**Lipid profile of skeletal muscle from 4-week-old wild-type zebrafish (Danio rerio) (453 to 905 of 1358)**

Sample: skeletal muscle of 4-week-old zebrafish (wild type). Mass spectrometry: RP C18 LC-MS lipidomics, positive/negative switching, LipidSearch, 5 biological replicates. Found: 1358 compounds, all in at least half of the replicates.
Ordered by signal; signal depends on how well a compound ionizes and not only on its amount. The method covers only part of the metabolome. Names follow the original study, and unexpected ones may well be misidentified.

| Rank | Molecule |
| --- | --- |
| 453 | PC 42:8 |
| 454 | TG 13:0_16:1_18:3 |
| 455 | TG 14:1_16:1_16:1 |
| 456 | PE 16:0_18:3 |
| 457 | TG 20:1_18:3_22:5 |
| 458 | PC 46:6 |
| 459 | TG 18:4_18:4_18:4 |
| 460 | PC 32:4 |
| 461 | HexCer 18:0;O3/24:1 |
| 462 | LPC 15:0 |
| 463 | TG 18:3_12:2_22:6 |
| 464 | Cer 41:1;O2 |
| 465 | TG 54:1 |
| 466 | TG 16:0_18:0_22:0 |
| 467 | TG 15:0_16:1_16:1 |
| 468 | PE 17:0_18:1 |
| 469 | Cer 18:1;O2/22:0 |
| 470 | SM 34:0;O3 |
| 471 | TG O-14:1_6:0_18:0 |
| 472 | TG 24:1_18:2_18:3 |
| 473 | DG O-35:3 |
| 474 | SM 41:0;O3 |
| 475 | TG 18:1_22:1_22:6 |
| 476 | DG O-36:2 |
| 477 | PC 17:0_20:5 |
| 478 | TG 14:0_16:0_16:0 |
| 479 | SM 35:1;O2 |
| 480 | TG 16:0_20:4_22:6 |
| 481 | Cer 18:0;O3/22:0 |
| 482 | TG 14:1_18:1_18:3 |
| 483 | TG 14:0_15:0_18:3 |
| 484 | PC O-37:5 |
| 485 | Cer 16:1;O2/22:0 |
| 486 | PE 18:4_18:1 |
| 487 | TG 18:1_18:1_18:2 |
| 488 | PG 22:6_22:6 |
| 489 | TG 14:2_17:0_18:3 |
| 490 | PC 18:4_18:1 |
| 491 | TG 20:1_18:2_22:6 |
| 492 | PE P-16:0_22:5 |
| 493 | Cer 18:1;O2/16:0 |
| 494 | TG 17:0_22:1_22:6 |
| 495 | TG O-12:0_6:0_20:3 |
| 496 | TG 18:3_18:3_22:5 |
| 497 | PC 16:1_18:3 |
| 498 | PC 41:3 |
| 499 | SM 19:1;O2/23:0 |
| 500 | PC 16:1_22:6 |
| 501 | PE P-16:0_20:4 |
| 502 | Cer 18:1;O2/18:0 |
| 503 | PC O-16:1_18:1 |
| 504 | PE O-38:6 |
| 505 | PC 17:1_18:2 |
| 506 | SM 42:2;O2 |
| 507 | PC O-34:0 |
| 508 | TG 14:0_16:1_16:1 |
| 509 | PC 33:5 |
| 510 | PE 16:1_18:1 |
| 511 | Cholesterol |
| 512 | TG 18:1_21:0_22:5 |
| 513 | PE 18:3_20:5 |
| 514 | PE 17:0_20:4 |
| 515 | PE 18:1_20:4 |
| 516 | TG 16:0_16:1_18:3 |
| 517 | TG O-12:0_6:0_20:4 |
| 518 | HexCer 42:1;O2 |
| 519 | Cer 18:0;O3/22:0;O |
| 520 | PC 16:0_22:1 |
| 521 | DG O-36:7 |
| 522 | HexCer 16:2;O2/20:4 |
| 523 | PE 18:3_18:2 |
| 524 | PC O-35:2 |
| 525 | PS 18:0_22:6 |
| 526 | LPC 20:3 |
| 527 | SM 44:1;O2 |
| 528 | TG 18:1_20:4_24:1 |
| 529 | PE 22:3_22:6 |
| 530 | LPC 17:1 |
| 531 | PG 18:1_18:1 |
| 532 | PC 46:5 |
| 533 | TG 60:11 |
| 534 | PC 43:2 |
| 535 | PC O-16:0_18:1 |
| 536 | SM 42:1;O3 |
| 537 | Cer 18:0;O3/23:0 |
| 538 | Cer 16:1;O2/24:1 |
| 539 | TG 26:1_18:3_18:3 |
| 540 | PC 39:4 |
| 541 | TG 18:3_20:4_22:6 |
| 542 | TG 18:0_18:0_20:1 |
| 543 | DG O-35:2 |
| 544 | TG 14:0_20:5_22:6 |
| 545 | LPC 20:1 |
| 546 | PC 46:4 |
| 547 | TG 14:1_16:0_18:3 |
| 548 | TG 18:4_15:0_22:6 |
| 549 | PE 20:1_22:6 |
| 550 | PE P-16:0_20:5 |
| 551 | SM 40:0;O2 |
| 552 | PC 40:0 |
| 553 | PE 22:3_20:4 |
| 554 | HexCer 18:0;O3/22:1 |
| 555 | DG 16:0_18:3 |
| 556 | PC 18:1_22:5 |
| 557 | TG 18:0_18:1_20:4 |
| 558 | PE O-18:1_20:5 |
| 559 | PC 22:2 |
| 560 | TG 47:13 |
| 561 | TG 26:1_16:0_22:6 |
| 562 | Cer 17:1;O2/22:0 |
| 563 | TG 18:3_14:3_18:3 |
| 564 | TG 26:1_18:1_18:3 |
| 565 | TG 17:0_20:1_22:6 |
| 566 | Cer 19:1;O3/23:0 |
| 567 | PC O-39:5 |
| 568 | PE P-16:0_18:1 |
| 569 | HexCer 42:2;O2 |
| 570 | PC O-38:3 |
| 571 | PC 43:3 |
| 572 | TG 14:3_16:0_18:3 |
| 573 | PE O-18:1_18:1 |
| 574 | PI 18:0_20:5 |
| 575 | PC 20:4_22:6 |
| 576 | DG 18:3_18:3 |
| 577 | PC 29:0 |
| 578 | PC 43:6 |
| 579 | SM 44:3;O2 |
| 580 | TG 51:7 |
| 581 | PC O-16:0_22:6 |
| 582 | PI 18:3_20:4 |
| 583 | PE O-18:1_22:5 |
| 584 | PE 20:5_18:2 |
| 585 | LPE 22:6 |
| 586 | TG 20:4_20:4_20:4 |
| 587 | HexCer 40:1;O2 |
| 588 | TG 17:0_18:0_18:0 |
| 589 | SM 18:1;O2/24:3 |
| 590 | PC 17:0_22:6 |
| 591 | TG 18:1_22:6_24:1 |
| 592 | HexCer 16:1;O2/20:4 |
| 593 | TG 62:11 |
| 594 | PI 18:0_22:6 |
| 595 | TG 20:5_22:6_22:6 |
| 596 | PC 48:6 |
| 597 | TG 18:0_22:0_22:6 |
| 598 | LPE 18:0 |
| 599 | TG 18:1_20:4_22:1 |
| 600 | SM 35:0;O3 |
| 601 | Cer 42:3;O2 |
| 602 | DG 18:1_20:4 |
| 603 | PE O-18:1_20:4 |
| 604 | TG 17:0_20:4_22:6 |
| 605 | PC 18:4_18:3 |
| 606 | PC 41:5 |
| 607 | PS 39:4 |
| 608 | PC 39:0 |
| 609 | PC O-33:0 |
| 610 | LPE 18:1 |
| 611 | TG 17:0_22:6_24:1 |
| 612 | DG 18:1_22:4 |
| 613 | TG 17:0_20:5_22:6 |
| 614 | TG 19:0_18:1_20:4 |
| 615 | TG 22:1_18:2_22:6 |
| 616 | PC 20:1_18:1 |
| 617 | LPC O-16:1 |
| 618 | PC 16:1_18:2 |
| 619 | PC 48:7 |
| 620 | PC O-18:3_18:3 |
| 621 | SM 18:1;O2/19:0 |
| 622 | TG 16:0_18:3_24:1 |
| 623 | PE 22:4_22:6 |
| 624 | TG O-14:1_6:0_18:1 |
| 625 | DG O-31:1 |
| 626 | LPC O-16:0 |
| 627 | TG 19:1_18:1_22:6 |
| 628 | TG 25:1_18:1_18:2 |
| 629 | TG 22:6_22:6_22:6 |
| 630 | PE 22:2_22:6 |
| 631 | PE 17:1_20:4 |
| 632 | Cer 19:1;O3/24:0 |
| 633 | PC 46:2 |
| 634 | PE 16:0_16:0 |
| 635 | TG 18:0_20:5_22:0 |
| 636 | PC O-37:4 |
| 637 | TG 18:0_20:5_22:6 |
| 638 | TG 20:5_18:2_18:2 |
| 639 | TG 18:3_18:2_18:2 |
| 640 | PE 44:12 |
| 641 | PC 18:0_20:4 |
| 642 | PC 16:0_14:0 |
| 643 | HexCer 15:0;O2/22:6 |
| 644 | PE P-18:1_22:5 |
| 645 | SM 40:0;O3 |
| 646 | PC O-16:1_16:0 |
| 647 | TG 19:1_18:2_22:6 |
| 648 | PE 22:1_18:2 |
| 649 | TG 14:0_18:3_20:5 |
| 650 | Cer 18:0;O3/24:0 |
| 651 | PC 40:4 |
| 652 | PC O-34:4 |
| 653 | PE 16:1_22:6 |
| 654 | PC 36:8 |
| 655 | TG 25:0_16:0_18:1 |
| 656 | HexCer 14:0;O2/22:6 |
| 657 | PC O-38:2 |
| 658 | PC 15:0_16:0 |
| 659 | TG 11:0_18:3_22:6 |
| 660 | PE P-18:1_20:5 |
| 661 | Cer 18:1;O2/26:1 |
| 662 | PC O-30:0 |
| 663 | PI 18:1_20:4 |
| 664 | TG 26:0_18:1_18:3 |
| 665 | TG 53:10 |
| 666 | PC O-16:1_22:6 |
| 667 | SM 38:0;O2 |
| 668 | PE O-16:1_20:5 |
| 669 | SM 17:1;O2/16:0 |
| 670 | LPC 20:2 |
| 671 | CAR 18:1 |
| 672 | PC 28:0_18:3 |
| 673 | TG 18:4_14:0_18:4 |
| 674 | PE O-18:2_20:4 |
| 675 | PC 44:3 |
| 676 | TG 18:3_18:2_20:3 |
| 677 | TG 25:1_18:1_18:1 |
| 678 | TG 18:4_14:0_16:0 |
| 679 | PE O-16:1_20:4 |
| 680 | TG 15:0_22:6_22:6 |
| 681 | TG 20:1_20:5_22:6 |
| 682 | TG 17:0_22:6_22:6 |
| 683 | TG 18:4_17:1_18:4 |
| 684 | PC 18:2_20:4 |
| 685 | TG 18:1_18:3_21:0 |
| 686 | TG 54:11 |
| 687 | PC 18:4_18:2 |
| 688 | SM 40:2;O2 |
| 689 | TG 20:5_20:5_22:6 |
| 690 | PE 18:3_18:3 |
| 691 | PE P-18:0_22:4 |
| 692 | PC 39:3 |
| 693 | HexCer 34:1;O2 |
| 694 | PC 28:0 |
| 695 | TG 18:3_18:3_23:0 |
| 696 | PC O-40:9 |
| 697 | SM 35:3;O2 |
| 698 | Cer 18:0;O2/24:1 |
| 699 | PC 18:3_20:4 |
| 700 | Cer 39:1;O2 |
| 701 | DG 18:4_18:3 |
| 702 | TG 11:1_11:1_18:0 |
| 703 | TG O-18:3_18:3_18:3 |
| 704 | TG 54:12 |
| 705 | TG 18:1_20:4_20:5 |
| 706 | TG 22:5_18:2_22:6 |
| 707 | HexCer 41:0;O4 |
| 708 | PC O-34:5 |
| 709 | TG O-14:1_6:0_16:0 |
| 710 | PE 20:1_18:2 |
| 711 | PC 35:6 |
| 712 | PC 20:1_18:2 |
| 713 | MG 22:6 |
| 714 | Cer 19:1;O3/22:0 |
| 715 | TG O-18:3_16:0_18:3 |
| 716 | TG 18:3_14:1_18:2 |
| 717 | PS 41:1 |
| 718 | SM 33:1;O2 |
| 719 | TG 55:11 |
| 720 | SM 37:1;O2 |
| 721 | LPC O-16:2 |
| 722 | PC O-40:8 |
| 723 | TG 18:2_21:0_22:6 |
| 724 | TG 18:3_12:1_18:3 |
| 725 | LPE O-20:3 |
| 726 | PE 20:5_20:5 |
| 727 | PC 45:6 |
| 728 | TG 18:4_12:0_18:3 |
| 729 | TG O-16:2_18:1_18:3 |
| 730 | PE O-16:1_18:1 |
| 731 | TG 18:3_22:1_22:6 |
| 732 | HexCer 18:0;O3/24:0;O |
| 733 | PC 18:1_24:1 |
| 734 | Cer 18:1;O2/24:0 |
| 735 | TG 18:1_20:5_21:0 |
| 736 | TG 18:1_20:4_21:0 |
| 737 | PC 34:6 |
| 738 | LPE 18:3 |
| 739 | TG 16:0_18:0_23:0 |
| 740 | DG 18:1_18:2 |
| 741 | TG 18:4_14:3_18:3 |
| 742 | TG 28:0_18:3_18:3 |
| 743 | HexCer 18:0;O3/24:2 |
| 744 | PE P-18:0_18:2 |
| 745 | PC 50:7 |
| 746 | PC 16:0_24:1 |
| 747 | PE O-18:2_20:5 |
| 748 | PC 18:1_24:0 |
| 749 | MG 22:4 |
| 750 | PE 18:4_16:0 |
| 751 | TG 14:0_22:6_22:6 |
| 752 | SM 39:0;O2 |
| 753 | SM 42:0;O2 |
| 754 | PC 44:9 |
| 755 | PS 18:0_22:5 |
| 756 | PC 19:0_22:6 |
| 757 | CAR 18:3 |
| 758 | PC O-42:6 |
| 759 | TG 20:0_22:6_22:6 |
| 760 | Cer 18:0;O3/24:0;O |
| 761 | PC 18:4_17:0 |
| 762 | PC 30:2 |
| 763 | DG O-38:1 |
| 764 | SM 34:1;O3 |
| 765 | PI 18:1_22:6 |
| 766 | PC 16:1_16:1 |
| 767 | TG 16:0_20:5_22:0 |
| 768 | TG 18:0_18:3_24:1 |
| 769 | HexCer 41:1;O2 |
| 770 | TG 25:0_18:1_18:1 |
| 771 | PE 16:0_16:1 |
| 772 | PC O-14:1_22:5 |
| 773 | PC 20:1_22:6 |
| 774 | TG 11:1_11:1_16:0 |
| 775 | PS 41:0 |
| 776 | PI 18:1_20:5 |
| 777 | HexCer 22:0;O/18:1 |
| 778 | PC O-31:0 |
| 779 | PC O-18:3_16:0 |
| 780 | TG O-18:3_18:2_18:2 |
| 781 | SM 36:0;O2 |
| 782 | TG 14:0_14:2_18:3 |
| 783 | SM 39:3;O2 |
| 784 | PI 17:0_20:4 |
| 785 | PE P-16:0_22:4 |
| 786 | HexCer 15:1;O2/22:5 |
| 787 | TG O-12:1_6:0_20:4 |
| 788 | PE P-18:1_18:1 |
| 789 | LPC 14:0 |
| 790 | DG 18:0_18:1 |
| 791 | LPC 19:1 |
| 792 | TG 20:2_22:6_22:6 |
| 793 | CAR 16:0 |
| 794 | PI 18:1_18:3 |
| 795 | PC O-16:1_18:3 |
| 796 | TG 14:2_15:0_18:3 |
| 797 | TG 26:1_18:1_18:2 |
| 798 | SM 41:0;O2 |
| 799 | HexCer 19:1;O2/22:1 |
| 800 | PC 17:0_20:3 |
| 801 | PC 18:4_16:1 |
| 802 | SM 18:1;O2/23:0 |
| 803 | TG 28:0_18:1_18:3 |
| 804 | HexCer 43:0;O4 |
| 805 | PC 43:5 |
| 806 | TG 18:0_22:6_23:0 |
| 807 | TG 24:0_18:2_20:4 |
| 808 | LPC 20:0 |
| 809 | Cer 18:1;O2/23:1 |
| 810 | TG 20:4_22:6_22:6 |
| 811 | PI 18:0_18:3 |
| 812 | PC 19:0_18:1 |
| 813 | TG 17:0_20:4_22:0 |
| 814 | Cer 34:1;O2 |
| 815 | CAR 18:2 |
| 816 | Cer 42:2;O2 |
| 817 | PC O-34:6 |
| 818 | CAR 18:0 |
| 819 | PC 15:0_20:5 |
| 820 | TG O-16:2_18:3_18:3 |
| 821 | TG 22:6_21:0_21:0 |
| 822 | TG 18:3_22:5_22:6 |
| 823 | PE O-40:7 |
| 824 | Cer 19:1;O2/22:0 |
| 825 | TG 14:0_15:0_16:0 |
| 826 | Cer 20:1;O3/23:0;O |
| 827 | TG 18:4_18:4_20:5 |
| 828 | Cer 42:4;O2 |
| 829 | PC 18:1_20:3 |
| 830 | PS 45:0 |
| 831 | DG 16:0_16:0 |
| 832 | TG 18:4_18:4_22:6 |
| 833 | TG 25:1_18:1_18:3 |
| 834 | PI 18:0_18:2 |
| 835 | CL 18:3_18:1_18:2_18:2 |
| 836 | ZyE 16:0 |
| 837 | Cer 18:0;O2/22:0 |
| 838 | Cer 18:1;O3/22:0 |
| 839 | TG 20:1_18:1_24:1 |
| 840 | PE 17:0_18:2 |
| 841 | PC 18:0_17:0 |
| 842 | PI 16:0_22:6 |
| 843 | TG 20:5_22:5_22:6 |
| 844 | PC O-16:0_20:5 |
| 845 | PE P-18:2_22:6 |
| 846 | SM 18:0;O3/24:0 |
| 847 | CL 18:3_18:2_18:2_18:2 |
| 848 | LPE 16:0 |
| 849 | TG 20:5_20:5_20:5 |
| 850 | PC 20:5_20:5 |
| 851 | Cer 19:1;O3/21:0 |
| 852 | DG 18:0_20:5 |
| 853 | Hex2Cer 19:2;O2/22:6 |
| 854 | TG 22:5_22:6_22:6 |
| 855 | Hex2Cer 17:0;O/22:6 |
| 856 | PI 16:0_20:4 |
| 857 | Cer 18:1;O3/23:0 |
| 858 | DG O-37:1 |
| 859 | HexCer 18:1;O2/24:0;O |
| 860 | LPE 18:2 |
| 861 | TG 28:1_18:1_18:3 |
| 862 | PE P-18:0_17:1 |
| 863 | PE 40:8 |
| 864 | PE P-18:0_16:0 |
| 865 | TG 20:1_22:6_24:1 |
| 866 | PE 18:1_22:1 |
| 867 | SM 18:1;O2/24:1 |
| 868 | TG 20:3_22:6_22:6 |
| 869 | PS 35:1 |
| 870 | HexCer 17:0;O3/22:6 |
| 871 | PE O-18:1_22:4 |
| 872 | SM 40:3;O2 |
| 873 | TG O-18:2_18:3_18:3 |
| 874 | HexCer 44:2;O2 |
| 875 | PC 34:7 |
| 876 | Cer 19:0;O3/24:0 |
| 877 | PC 15:0_18:3 |
| 878 | PC 19:1_18:1 |
| 879 | PE O-18:0_20:5 |
| 880 | CL 18:3_18:2_16:1_20:4 |
| 881 | PE O-18:0_18:1 |
| 882 | PE O-16:0_22:6 |
| 883 | HexCer 18:1;O2/24:0 |
| 884 | TG 13:0_15:0_16:1 |
| 885 | PC O-36:0 |
| 886 | HexCer 16:0;O3/22:1 |
| 887 | PC 46:8 |
| 888 | Cer 41:2;O2 |
| 889 | TG 26:0_18:3_18:3 |
| 890 | SM 42:0;O3 |
| 891 | SPC 20:0;O3 |
| 892 | TG 17:0_18:3_22:5 |
| 893 | LPC 22:4 |
| 894 | TG 12:0_16:0_16:0 |
| 895 | PC 20:0_16:0 |
| 896 | HexCer 18:1;O2/22:0 or HexCer 18:0;O3/22:0 |
| 897 | HexCer 40:0;O4 |
| 898 | PC O-40:3 |
| 899 | TG 14:0_15:0_16:1 |
| 900 | PG 30:0_18:1 |
| 901 | Cer 43:2;O2 |
| 902 | TG 27:0_18:1_18:3 |
| 903 | LPC O-18:3 |
| 904 | PE 17:0_20:5 |
| 905 | PC 18:1_22:1 |